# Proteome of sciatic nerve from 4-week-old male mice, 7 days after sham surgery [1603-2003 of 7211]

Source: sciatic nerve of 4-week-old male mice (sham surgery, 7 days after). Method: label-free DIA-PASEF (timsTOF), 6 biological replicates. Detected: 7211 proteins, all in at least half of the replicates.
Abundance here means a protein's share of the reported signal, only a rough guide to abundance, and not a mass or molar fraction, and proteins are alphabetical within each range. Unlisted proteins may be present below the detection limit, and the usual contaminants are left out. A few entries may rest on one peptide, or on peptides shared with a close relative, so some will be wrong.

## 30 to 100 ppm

| symbol | accession |
| --- | --- |
| Aak1 | Q3UHJ0 |
| Abhd14b | Q8VCR7 |
| Acadsb | Q9DBL1 |
| Ace | P09470 |
| Acot10/Acot9 | Q32MW3 |
| Acot9 | Q9R0X4 |
| Actl6a | Q9Z2N8 |
| Actr10 | Q9QZB7 |
| Actr1b | Q8R5C5 |
| Add2 | Q9QYB8 |
| Ado | Q6PDY2 |
| Agk | Q9ESW4 |
| Agps | Q8C0I1 |
| Aifm1 | Q9Z0X1 |
| Aimp1 | P31230 |
| Ak2 | Q9WTP6 |
| Akr1b7/Akr1b8 | P21300 |
| Akr1b8 | P45377 |
| Alad | P10518 |
| Aldh18a1 | Q9Z110 |
| Aldh3a1/Aldh3a2 | P47739 |
| Aldh3b1/Aldh3b2/Aldh3b3 | Q80VQ0 |
| Aldh5a1 | Q8BWF0 |
| Amph/Bin1/Bin2 | Q7TQF7 |
| Ano6 | Q6P9J9 |
| Anp32e | P97822 |
| Ap1g1 | P22892 |
| Ap3d1 | O54774 |
| Ap3s1 | Q9DCR2 |
| Arap1 | Q4LDD4 |
| Arfip1 | G5E8V9 |
| Arpc1a | Q9R0Q6 |
| Arpin | Q9D0A3 |
| Arrb1 | Q8BWG8 |
| Ass1 | P16460 |
| Atad1 | Q9D5T0 |
| Atg3 | Q9CPX6 |
| Atl1 | Q8BH66 |
| Atp5mpl | Atp5mpl |
| Atp6v0a1 | Q9Z1G4 |
| Atp6v1d | P57746 |
| Atp6v1g1 | Q9CR51 |
| Atxn2l | Q7TQH0 |
| Bag5 | Q8CI32 |
| Banf1 | O54962 |
| Bax | Q07813 |
| Bcat1 | P24288 |
| Bdh1 | Q80XN0 |
| Bles03 | Q8VD62 |
| Bst2 | Q8R2Q8 |
| Bub3 | Q9WVA3 |
| Bzw1 | Q9CQC6 |
| Bzw2 | Bzw2 |
| C9 | P06683 |
| Cacna2d1 | O08532 |
| Cacybp | Q9CXW3 |
| Capn5 | O08688 |
| Caprin1 | Q60865 |
| Ccdc6 | D3YZP9 |
| Cct6b | Q61390 |
| Cd63 | P41731 |
| Cdk5 | P49615 |
| Celf2 | Q9Z0H4 |
| Cep170 | Q6A065 |
| Cfi | Q61129 |
| Chdh | Q8BJ64 |
| Chl1 | P70232 |
| Chm | Q9QXG2 |
| Chmp1a | Q921W0 |
| Chmp1b1/Chmp1b2 | Q99LU0 |
| Chmp2a | Q9DB34 |
| Chmp6 | P0C0A3 |
| Chordc1 | Q9D1P4 |
| Clasp2 | Q8BRT1 |
| Clec10a | P49300 |
| Clint1 | Q99KN9 |
| Clptm1 | Q8VBZ3 |
| Cntn1 | P12960 |
| Coasy | Q9DBL7 |
| Col6a6 | Q8C6K9 |
| Colgalt1 | Q8K297 |
| Cops8 | Q8VBV7 |
| Coro7 | Q9D2V7 |
| Cox6b1 | P56391 |
| Cpsf7 | Q8BTV2 |
| Cpt1a | P97742 |
| Crkl | P47941 |
| Csde1 | Q91W50 |
| Csk | P41241 |
| Csnk2b | P67871 |
| Cttnbp2nl | Q99LJ0 |
| Cul4b | A2A432 |
| Cul5 | Q9D5V5 |
| Cyb5r1 | Q9DB73 |
| Cygb | Q9CX80 |
| Czib | Q8BHG2 |
| Daam1/Daam2 | Q8BPM0 |
| Dbt | P53395 |
| Dcps | Q9DAR7 |
| Dctn3 | Q9Z0Y1 |
| Dctn4 | Q8CBY8 |
| Ddb1 | Q3U1J4 |
| Dek | Q7TNV0 |
| Denr | Q9CQJ6 |
| Dgkz | Q80UP3 |
| Dhcr7 | O88455 |
| Dnaja1 | P63037 |
| Dnajc2 | P54103 |
| Dnajc3 | Q91YW3 |
| Dnajc5 | P60904 |
| Dnm2 | P39054 |
| Dnm3 | Q8BZ98 |
| Dpep1 | P31428 |
| Dtna/Dtnb | Q9D2N4 |
| Dynll2 | Q9D0M5 |
| Dynlrb1 | P62627 |
| Ebp | P70245 |
| Echdc1 | Q9D9V3 |
| Eci2/Eci3 | Q9WUR2 |
| Efemp1 | Q8BPB5 |
| Eif2s2 | Q99L45 |
| Eif3d | O70194 |
| Eif3g | Q9Z1D1 |
| Eif4e | P63073 |
| Elmo1/Elmo2 | Q8BPU7 |
| Emc1 | Q8C7X2 |
| Eml1 | Q05BC3 |
| Entpd1 | P55772 |
| Eps15 | P42567 |
| Epx | P49290 |
| Ergic1 | Q9DC16 |
| Erh | P84089 |
| Erlin2 | Q8BFZ9 |
| F11r | O88792 |
| Faf2 | Q3TDN2 |
| Fah | P35505 |
| FAM120A | Q6A0A9 |
| Fech | P22315 |
| Fermt3 | Q8K1B8 |
| Filip1 | Q9CS72 |
| Fkbp11 | Q9D1M7 |
| Fkbp4 | P30416 |
| Fkbp8 | O35465 |
| Fmnl2 | A2APV2 |
| Fnbp1 | Q80TY0 |
| Fntb | Q8K2I1 |
| Frmd8 | Q3UFK8 |
| G3bp1 | P97855 |
| Gaa | P70699 |
| Gabarapl2 | P60521 |
| Galk1 | Q9R0N0 |
| Gas7 | Q60780 |
| Gfus | P23591 |
| Git1 | Q68FF6 |
| Gjb1 | P28230 |
| Gls | D3Z7P3 |
| Gltp | Q9JL62 |
| Gmps | Q3THK7 |
| Gnpda2 | Q9CRC9 |
| Gpc1 | Q9QZF2 |
| Gpd2 | Q64521 |
| Gpm6a | P35802 |
| Gps1 | Q99LD4 |
| Gpx8 | Q9D7B7 |
| Gsk3b | Q9WV60 |
| Gsr | P47791 |
| Gstm7 | Q80W21 |
| Gstt1 | Q64471 |
| H2-Ab1 | H2-Ab1 |
| H2bc21/H2bc26/H2bu2 | Q64524 |
| Hgs | Q99LI8 |
| Hibch | Q8QZS1 |
| Hmgcs2 | P54869 |
| Hmgn2 | P09602 |
| Hnrnph2 | P70333 |
| Hnrnpul1 | Q8VDM6 |
| Hspb8 | Q9JK92 |
| Iah1 | Q9DB29 |
| Ide | Q9JHR7 |
| Idh3g | P70404 |
| Ifi205a | Q8CGE8 |
| Igsf8 | Q8R366 |
| Il1rap | Q61730 |
| Ilf2 | Q9CXY6 |
| Ilf3 | Q9Z1X4 |
| Ipo7 | Q9EPL8 |
| Itga1 | Q3V3R4 |
| Itih4 | A6X935 |
| Itpa | Q9D892 |
| Itpr1/Itpr2/Itpr3 | P11881 |
| Kank4 | Q6P9J5 |
| Khsrp | Q3U0V1 |
| Kif14/Stard9 | L0N7N1 |
| Kif2a | P28740 |
| Klkb1 | P26262 |
| Kpna3 | O35344 |
| L1cam | P11627 |
| Lactb2 | Q99KR3 |
| Lamtor1 | Q9CQ22 |
| Lars2 | Q8VDC0 |
| Ldah | Q8BVA5 |
| Lgals9 | O08573 |
| Lgi3 | Q8K406 |
| Lin7c | O88952 |
| Lmnb2 | P21619 |
| Lonp1 | Q8CGK3 |
| Lss | Q8BLN5 |
| Macf1 | Macf1 |
| Mapk8ip3/Spag9 | Q9ESN9 |
| Marcksl1 | P28667 |
| Mat2a | Q3THS6 |
| Mecp2 | Q9Z2D6 |
| Mfap4 | Q9D1H9 |
| Mgst3 | Q9CPU4 |
| Mia3 | Q8BI84 |
| Mov10 | P23249 |
| Mpdu1 | Q9R0Q9 |
| Mpdz | Q8VBX6 |
| Mpp1 | P70290 |
| Mpst | Q99J99 |
| Mrc2 | Q64449 |
| Msmo1 | Q9CRA4 |
| Mtarc1/Mtarc2 | Q9CW42 |
| Mtdh | Q80WJ7 |
| Mthfd1l | Q3V3R1 |
| Mtnd4 | P03911 |
| Mup2 | P11589 |
| Mvd | Q99JF5 |
| Mvk | Q9R008 |
| Myl9 | Q9CQ19 |
| Myo18a | Q9JMH9 |
| Myo1d | Q5SYD0 |
| Myo1e/Myo1f | E9Q634 |
| Naa15 | Q80UM3 |
| Napb | P28663 |
| Naxd | Q9CZ42 |
| Ncdn | Q9Z0E0 |
| Nceh1 | Q8BLF1 |
| Ndufa11 | Q9D8B4 |
| Ndufaf2 | Q59J78 |
| Ndufb5 | Q9CQH3 |
| Ndufb6 | Q3UIU2 |
| Ndufs5 | Q99LY9 |
| Ndufs6 | P52503 |
| Necap1 | Q9CR95 |
| Nfasc | Q810U3 |
| Nherf1 | P70441 |
| Nit2 | Q9JHW2 |
| Nme3 | Q9WV85 |
| Nol3 | Q9D1X0 |
| Npc1 | O35604 |
| Nt5c3b | Q3UFY7 |
| Nucb2 | P81117 |
| Nudcd1 | Q6PIP5 |
| Nudt5 | Q9JKX6 |
| Opa1 | P58281 |
| Ormdl2/Ormdl3 | Q9CQZ0 |
| Otud6b | Q8K2H2 |
| Oxr1 | Q4KMM3 |
| Oxsr1 | Q6P9R2 |
| P3h1 | Q3V1T4 |
| Palmd | Q9JHU2 |
| Pccb | Q99MN9 |
| Pcyox1l | Q8C7K6 |
| Pcyt1a/Pcyt1b | P49586 |
| Pdhx | Q8BKZ9 |
| Pdlim7 | Q3TJD7 |
| Pelo | Q80X73 |
| Pgm2l1 | Q8CAA7 |
| Pin1 | Q9QUR7 |
| Pip5k1c | O70161 |
| Pitrm1 | Q8K411 |
| Plcb3 | P51432 |
| Pld3 | O35405 |
| Pld4 | Q8BG07 |
| Plin4 | O88492 |
| Pls1/Pls3 | Q3V0K9 |
| Plxna1 | P70206 |
| Pon1 | P52430 |
| Ppa2 | Q91VM9 |
| Ppm1a | P49443 |
| Ppm1f | Q8CGA0 |
| Ppme1 | Q8BVQ5 |
| Ppp1cc | P63087 |
| Ppp1r2 | Q9DCL8 |
| Ppp2r2a/Ppp2r2c | Q6P1F6 |
| Ppp3cb | P48453 |
| Ppp5c | Q60676 |
| Prkar2a | P12367 |
| Prkra | Q9WTX2 |
| Prmt1 | Q9JIF0 |
| Prmt5 | Q8CIG8 |
| Prpf19 | Q99KP6 |
| Prpf8 | Q99PV0 |
| Prps1 | Q9D7G0 |
| Prpsap1/Prpsap2 | Q9D0M1 |
| Prrx1 | P63013 |
| Psmd14 | O35593 |
| Psmd7 | P26516 |
| Psme1 | P97371 |
| Ptgfrn | Q9WV91 |
| Ptgis | O35074 |
| Ptgr1 | Q91YR9 |
| Pygl/Pygm | Q9ET01 |
| Rab22a/Rab31 | P35285 |
| Rab8a | P55258 |
| Raly | Q64012 |
| Rap2b | P61226 |
| Rcc1 | Q8VE37 |
| Rcc2 | Q8BK67 |
| Reep6 | Q9JM62 |
| Rhoc | Q62159 |
| Rnps1 | Q99M28 |
| Rock2 | P70336 |
| Rpl36 | P47964 |
| Rtkn | Q8C6B2 |
| Scamp2 | Q9ERN0 |
| Scpep1 | Q920A5 |
| Sec23ip | Q6NZC7 |
| Sec61g | P60060 |
| Sec62 | Q8BU14 |
| Selenof | Q9ERR7 |
| Selenoi | Q80TA1 |
| Serhl | Q9EPB5 |
| Serinc5 | Q8BHJ6 |
| Sf3b3 | Q921M3 |
| Sft2d2 | Q8VD57 |
| Sh3gl2 | Q62420 |
| Sh3glb1 | Q9JK48 |
| Shmt2 | Q9CZN7 |
| Sigmar1 | O55242 |
| Sirpa | P97797 |
| Slc12a2 | P55012 |
| Slc35b2 | Q91ZN5 |
| Slc39a7 | Q31125 |
| Smc1a | Q9CU62 |
| Smoc2 | Q8CD91 |
| Smurf1 | Q9CUN6 |
| Snrpa1 | P57784 |
| Snrpd1 | P62315 |
| Sntb2 | Q61235 |
| Spart | Q8R1X6 |
| Sqor | Q9R112 |
| Srp14 | P16254 |
| Srsf5 | O35326 |
| Stam | P70297 |
| Stk24 | Q99KH8 |
| Stk3/Stk4 | Q9JI10 |
| Stt3b | Q3TDQ1 |
| Sumo1 | P63166 |
| Supt16h | Q920B9 |
| Synj1 | Q8CHC4 |
| Syp | Q62277 |
| Sypl1 | O09117 |
| Tap2 | P36371 |
| Tbcd | Q8BYA0 |
| Tcea1 | P10711 |
| Them5 | Q9CQJ0 |
| Thop1 | Q8C1A5 |
| Timm50 | Q9D880 |
| Tinagl1 | Q99JR5 |
| Tjp1 | P39447 |
| Tm9sf2 | P58021 |
| Tm9sf3 | Q9ET30 |
| Tmed5 | Q9CXE7 |
| Tmem109 | Q3UBX0 |
| Tmem165 | P52875 |
| Tmem19 | Q91W52 |
| Tmem65 | Q4VAE3 |
| Tmod3 | Q9JHJ0 |
| Tmx1 | Q8VBT0 |
| Tnpo1/Tnpo2 | Q8BFY9 |
| Tom1 | O88746 |
| Tom1l2 | Q5SRX1 |
| Tor1aip2 | Tor1aip2 |
| Tpd52 | Q62393 |
| Tpd52l2 | Q9CYZ2 |
| Tpp2 | Q64514 |
| Trappc6b | Q9D289 |
| Ttc38 | A3KMP2 |
| Ttn | A2ASS6 |
| Txndc17 | Q9CQM5 |
| U2af2 | P26369 |
| Uap1l1 | Q3TW96 |
| Uba2 | Q9Z1F9 |
| Ube2i | P63280 |
| Ube2k | P61087 |
| Ube2z | Q3UE37 |
| Ubl3 | Q9Z2M6 |
| Ufc1 | Q9CR09 |
| Uqcrq | Q9CQ69 |
| Vamp1 | Q62442 |
| Vamp8 | O70404 |
| Vps25 | Q9CQ80 |
| Vps4a/Vps4b | Q8VEJ9 |
| Vps4b | P46467 |
| Vps50 | Q8CI71 |
| Wasf2 | Q8BH43 |
| Wdfy3 | Q6VNB8 |
| Wipi2 | Q80W47 |
| Yes1 | Q04736 |